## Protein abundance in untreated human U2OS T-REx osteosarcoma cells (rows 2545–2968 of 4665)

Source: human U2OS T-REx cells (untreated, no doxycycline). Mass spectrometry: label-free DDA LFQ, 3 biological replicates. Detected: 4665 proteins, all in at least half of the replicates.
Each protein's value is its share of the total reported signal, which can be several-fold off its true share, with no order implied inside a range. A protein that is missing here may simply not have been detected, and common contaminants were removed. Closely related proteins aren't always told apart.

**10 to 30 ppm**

AAAS
ABCB7
ACADS
ACYP1
ADD3
ADGRE5
ADO
AGFG1
AGO2
AJUBA
ALDH16A1
ALDH3A2
AMPH
ANAPC7
ANKFY1
ANKRD52
AP1S1
AP2A2
AP3S1
ARAF
ARHGAP17
ARHGEF1
ARHGEF18
ARID1A
ARIH1
ARIH2
ARL1
ARL2
ASAP1
ASF1A/ASF1B
ATP1A2
AXL
BABAM1
BABAM2
BCAM
BCL2L13
BIRC6
BNIP2
BUB1B
BUD23
C11orf54
C1orf198
C8orf33
CALCOCO2
CAMK4
CAPZA2
CASP3
CASP6
CCDC51
CCDC93
CCS
CDC42BPB
CDH2
CDK5RAP1
CEP290
CHEK1
CHM
CHMP3
CHMP7
CHP1
CHTF18
CHTF8
CLPTM1L
CLU
CMBL
CNOT3
COA7
COG1
COG7
COL6A1
COPS7B
COQ5
COX17
COX5B
CPPED1
CPSF2
CPT2
CRNKL1
CSPG4
CSTF2T
CTSL
CUTC
CUX1
DBN1
DDX12P/DDX11/DDX11L8
DDX19B
DDX24
DHODH
DHX16
DHX57
DNAH6
DNAJB5
DNAJC1
DNAJC17
DNAL1
DPF2
DPH2
DPYSL4
DR1
DUS3L
EBP
ECE1
ECH1
EIF1AD
EIF1B
ELOVL1
EMC8
ENO3
EPHB2
EPM2AIP1
EPS15
EPS15L1
ERGIC3
EXOC6B
EXOSC1
EXOSC5
EXOSC6
EXOSC7
EXOSC8
EYA3
FADS1
FAF2
FAM3C
FANCD2
FASTKD5
FLAD1
FN3KRP
FNBP1
FNBP1L
FNTB
FRG1
FSD1
FSTL1
FUNDC2
FXN
G3BP2
GATD1
GCA
GCFC2
GCSH
GET4
GGA1
GLA
GLTP
GNA13
GNPAT
GOLGA2
GOLGA4
GOPC
GORASP2
GOSR2
GPATCH8
GPT2
GRK2
GSDME
GSPT2
GTF3C1
HCCS
HDAC1
HDAC6
HDAC7
HEATR5B
HEXA
HEXB
HIKESHI
HM13
HMCES
HPF1
HTRA2
HYPK
HZGJ
IBA57
IK
INTS11
IREB2
ITCH
KDM1A
KIF1B
KIF21A
KYAT3
L3HYPDH
LAMA5
LAMC1
LAMP2
LAMTOR4
LGALSL
LMCD1
LPCAT1
LPIN1
LRP1
LRRC42
LSG1
LYAR
LYRM7
MACROD1
MAGT1
MAN2B1
MAP9
MBD3
MCRIP1
MEAK7
MED1
MED12
MED15
MED18
METTL1
METTL13
METTL2A
MIPEP
MMADHC
MOCS2
MORF4L1
MRI1
MRM1
MRPL10
MRPL20
MRPL21
MRPL40
MRPL48
MRTFB
MSI2
MTX1
MYO5A
MYO9B
NACC1
NARS2
NBEAL2
NCSTN
NDUFA10
NDUFB10
NDUFB4
NDUFS8
NDUFV2
NECAP1
NECTIN2
NEDD1
NF2
NFXL1
NGLY1
NME3
NOA1
NOL11
NR3C1
NT5DC2
NUCKS1
NUFIP2
NUMA1
NUP188
NUP205
ORC3
OSBPL8
OSTF1
OTUD6B
PACSIN3
PAF1
PAIP2
PAK4
PALS2
PAPOLA
PARP4
PBDC1
PC
PDCD2
PEX3
PKP2
PLBD2
PM20D2
PNN
PNO1
POLD3
POLR2D
POLR2G
POLR2L
POMK
POP1
PPIE
PPP6R1
PPWD1
PREPL
PRKAB2
PRKRA
PRMT7
PRPF3
PRPF38A
PRPF4
PRPF6
PRPS2
PSMG1
PSMG3
PURA
PYM1
RAB11FIP5
RAB3B
RAB8B
RABGAP1
RABL6
RAI14
RBBP9
RBIS
RBM10
RBM38/RBM24
RCL1
RCN3
RFK
RHEB
RHOT1
RIPOR1
RNASEH2B
RNF181
RNF2
RNF213
RO60
RPAP1
RPL26L1
RPP40
RPS6KB1
RRAGC/RRAGD
RRP9
RWDD1
SAC3D1
SACS
SAP30BP
SARS2
SCO1
SCPEP1
SDF2
SDF4
SEC24A
SEC61A1
SEL1L
SERPINB8
SGTB
SH3BP1
SH3PXD2B
SIRPA/SIRPB1
SKA3
SKIC3
SLC25A11
SLC25A15
SLC27A4
SLC35F6
SMG9
SMNDC1
SNAPIN
SNX15
SPATA20
SPATA31E1
SRPK1
SSR2
STAG2
STAM2
STAT2
STAT5B/STAT5A
STK26
STX18
STX3
STX4
STX7
STXBP3
STXBP6
SUMO1
SUPT4H1
SURF2
SURF4
TAB2
TAOK1
TAPBP
TARS2
TBC1D1
TBC1D23
TBCC
TBK1
TBPL1
TCF25
TFB2M
TFIP11
THOC3
TIA1
TIMM9
TJP1
TM9SF4
TMEM263
TMTC3
TNPO2
TP53I11
TRADD
TRAFD1
TRAPPC5
TSC22D2
TTC3
TTI2
TUFT1
TUT1
TXNRD2
UBASH3B
UBE2Q1
UBFD1
UBL7
UCHL5
UNG
UPF2
USP13
USP3
VAMP3
VAV2
VDAC3
VMP1
VPS25
VPS52
WASHC2A/WASHC2C
WASHC5
WDFY1
WDR26
WDR36
WDR45B
WDR48
WFS1
XRN1
YES1
YME1L1
YTHDF3
YY1/YY2
ZFR
ZFYVE19